Canis lupus NOP2 NOP2 nucleolar protein

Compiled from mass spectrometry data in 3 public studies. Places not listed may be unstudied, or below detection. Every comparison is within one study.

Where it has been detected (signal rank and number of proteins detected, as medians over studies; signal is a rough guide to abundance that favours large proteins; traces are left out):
SI-6 cells (Canis lupus familiaris with Influenza A virus) | #840 of 1300 (1 study)
MDCK cells (Canis lupus familiaris with Influenza A virus) | #880 of 1300 (1 study)
endothelial colony-forming cells | #2300 of 7200 (1 study)

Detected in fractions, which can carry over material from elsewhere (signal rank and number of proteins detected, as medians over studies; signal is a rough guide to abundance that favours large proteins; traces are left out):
dog uterine stromal cells, extracellular vesicles | #520 of 2200 (1 study)